**Cer 18:1;O2/26:0;O**

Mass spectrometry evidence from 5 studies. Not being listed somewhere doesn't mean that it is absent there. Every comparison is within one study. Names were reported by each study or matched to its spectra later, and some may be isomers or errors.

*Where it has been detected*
- ear skin (Mus musculus) — 2 studies
- aerial parts (Arabidopsis thaliana) — 1 study
- blood plasma (Homo sapiens) — 1 study
- feces (Mus musculus) — 1 study
- liver (Mus musculus) — 1 study
- blood plasma (Mus musculus) — 1 study
- blood plasma (Rattus norvegicus) — 1 study
- aerial parts (Solanum melongena) — 1 study

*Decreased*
- Spade vs wild type at 8 weeks — ear skin of mice at 8 weeks of age — 2.1× (n=4)
- Spade vs wild type at 10 weeks — ear skin of mice at 10 weeks of age — 4.6× (n=3)